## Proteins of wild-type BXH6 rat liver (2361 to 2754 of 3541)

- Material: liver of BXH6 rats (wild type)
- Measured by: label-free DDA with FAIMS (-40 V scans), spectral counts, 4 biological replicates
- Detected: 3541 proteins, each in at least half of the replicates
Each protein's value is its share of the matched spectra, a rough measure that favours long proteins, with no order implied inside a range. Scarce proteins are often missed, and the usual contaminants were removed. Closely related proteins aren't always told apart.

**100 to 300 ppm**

- A0A8I6GHH3 SH3 domain-binding glutamic acid-rich-like protein 1
- Arl8b
- Arpc3_predicted
- Asap1
- C1qbp
- Ccar1
- Cltb
- Coq3
- Coro1a
- Cul4b
- Cyp2d4
- Dennd10
- Dhx29
- Eif2d
- Exosc7
- Fuca1
- Galk2
- Gsk3b
- Ifi35
- Ilf2
- Lclat1
- Lrrc47
- Luc7l1
- Mcm2
- Mib1
- Mipep
- Mrpl47
- Mrps2
- Mtch1
- Mtpn
- Ncbp1
- Ndst1
- Ndufa5
- Ntpcr
- Nudt2
- Pdf
- Pdp2
- Ppp1r21
- Rab18
- Raph1
- Rela
- RGD1305631_predicted
- Rhod
- Rpl8
- Sirt5
- Slc25a16
- Supv3l1
- Tbc1d17
- Trappc12

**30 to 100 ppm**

- Aamdc
- AC132020.1
- Acot13
- Acot7
- Adap2
- Adss1
- Afg3l1
- Agfg2
- Agpat2
- Ahsp
- Aif1
- Akt1s1_predicted
- Akt2
- Alg2
- Alg3
- Ap3m1
- Apcs
- Apom
- Arhgef10l
- Arhgef7
- Arl1
- Armc10
- Arsb
- Ascc3
- Asmtl
- Aspscr1
- Atg5
- Atp6v1g1
- Atxn2l
- Aup1
- B2m
- Bcap29
- Bcs1l
- Bgn
- Bpnt2
- Bri3bp
- Brk1
- C1h19orf12
- C2.1
- Ca14
- Calm1
- Ccdc43
- Cd99
- Cdc73
- Cdh5
- Cfhr2l1
- Chchd4
- Cherp
- Chm
- Ciao1
- Cisd2
- Ckap5
- Cldn3
- Coa4
- Coa6
- Cog1
- Cog2
- Commd2
- Commd7
- Comtd1
- Cops7a
- Cox20
- Cpb2
- Crk
- Crybg1
- Crym
- Cyb5r1
- Cybc1
- Daam1
- Dctn3
- Dctn4
- Dmd
- Dnajc10
- Dnajc2
- Dnajc3
- Dnajc8
- Dnajc9
- Drap1
- Dync1li1
- Ece1
- Edf1
- Eef1b2
- Eef1e1
- Eif2b3
- Eif2s3
- Eif4g3
- Emc4
- Emc6
- Emd
- Enpp4
- Epdr1
- Epn1
- Eps15l1
- Ero1b
- Etl4
- Exoc7
- Fabp4
- Fam83h
- Fip1l1
- Fkbp11
- Fmr1
- Focad
- Fxn
- Fxr2
- G3V786 Aldo-keto reductase family 1 member B10
- Galns
- Galt
- Gatm
- Gcc2
- Gchfr
- Gcsh
- Gga1
- Ggh
- Ghitm
- Glyr1
- Gm2a
- Gnai3
- Gnl1
- Golt1b
- Gripap1
- Gyg1
- Hccs
- Hdac2
- Hdhd5
- Heatr1
- Hmgb2
- Hnrnph1
- Hpcal1
- Hrgl1
- Hsd17b11
- Htatip2
- Icam2
- Idh3g
- Ifit1bl
- Impa2
- Ints3
- Ist1
- Itpa
- Jagn1
- Jpt2
- Khdrbs1
- Kif21a
- Klhdc4
- Klkb1
- Lamb1
- Lamp2
- Lamtor2
- Leo1
- Lgals1
- Lipa
- LOC102548286
- Lpgat1
- Lrrc57
- Lzic
- M6pr
- Man1a1
- Map2k1
- Map2k3
- Map7d1
- Mapk3
- Mavs
- Mcm5
- Mcts1
- Memo1
- Met
- Metap1
- Mob1a
- Mrpl11
- Mrpl14
- Mrpl40
- Mrpl43
- Mrps25
- Mrps26
- Mrps34
- Mrps6
- Mrrf
- Mt-nd1
- Mta2
- Mtmr2
- Myg1
- Myh11
- Nck1
- Ndufa12
- Ndufaf4
- Ndufaf5
- Ndufb5
- Nenf
- Nfu1
- Ngef
- Nipsnap1
- Nmnat1
- Nol6
- Ntaq1
- Nubp2
- Nufip2
- Nup155
- Nup210
- Nup214
- Otulin
- P02761 Major urinary protein
- P20759 Ig gamma-1 chain C region
- P56571 ES1 protein homolog, mitochondrial
- Paf1
- Pafah1b3
- Paip1
- Pard3
- Pcyt1a
- Pds5a
- Pfdn1
- Pfdn2
- Pfdn4
- Pfdn5
- Pglyrp2
- Pip4k2b
- Pipox
- Plrg1
- Pnkp
- Poglut1
- Ppfibp1
- Ppil1
- Ppm1f
- Ppp1r12a
- Ppp2r5e
- Ppp3ca
- Ppp4r3a
- Pros1
- Prox1
- Prpf40a
- Psme3ip1
- Ptgs1
- Ptma
- Ptpn23
- Ptrh2
- Pura
- Pxn
- Pygb
- Q5VLR6 BWK3
- Q7TQ88 small monomeric GTPase
- Qki
- Rab17
- Rab8b
- Rabep2
- Rad21
- Ralb
- Rap2c
- Rars2
- Rbm10
- Rbm17
- Rbm26
- Rbms1
- Rbpms
- Rbpms2
- rCG_31730
- rCG_32280
- rCG_34458
- rCG_47027
- rCG_53732
- Rcn1
- Rcn2
- Rer1
- Rfk
- RGD1311451_predicted
- Rheb
- Rlc-a
- Rnf149
- Rock2
- Rpa2
- Rpf2
- Rpl38
- Rrm1
- Rtf2
- Rtn4
- Rxra
- Sar1a
- Sarnp
- Sart1
- Scaf4
- Sec13
- Sec61a1
- Selenof
- Serpina3l
- Serpinf1
- Slc16a1
- Slc2a9
- Slc4a1ap
- Slco2a1
- Smap1
- Smarcb1
- Smyd5
- Snf8
- Snx17
- Snx6
- Spart
- Srp14
- Srp9
- Srr
- Srsf3
- Ssna1
- Ssrp1
- Strn3
- Stx17
- Stx2
- Sypl
- Tap1
- Tial1
- Timm8a
- Timm8b
- Tm9sf1
- Tmcc1
- Tmem135
- Tmem160
- Tmem176b
- Tmem30a
- Tnxb
- Tom1
- Tomm5
- Tpk1
- Tprg1l
- Trim5
- Trmt112
- Ttc1
- Ttr
- Ttyh2
- Txndc17
- Uba3
- Uba5
- Ube2g1
- Ube2i
- Ubl5
- Uchl5
- Upf2
- Usp10
- Usp39
- Vapb
- Vcpip1
- Vps28
- Vps45
- Vsig4
- Wasl
- Wdr11
- Yes1
- Zc3h11a
- Zfp326
- Znrd2
- Znrf2